== EOG090X08NC, 26S proteasome non-ATPase regulatory subunit 4 in Daphnia magna [A0A4Y7MRP9] ==

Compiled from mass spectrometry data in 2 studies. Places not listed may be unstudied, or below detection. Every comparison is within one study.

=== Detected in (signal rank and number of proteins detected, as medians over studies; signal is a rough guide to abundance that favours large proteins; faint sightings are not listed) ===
gut; rank 830 of 5000 (1 study)
whole body; rank 1300 of 4400 (1 study)
whole organism; rank 1000 of 2300 (1 study)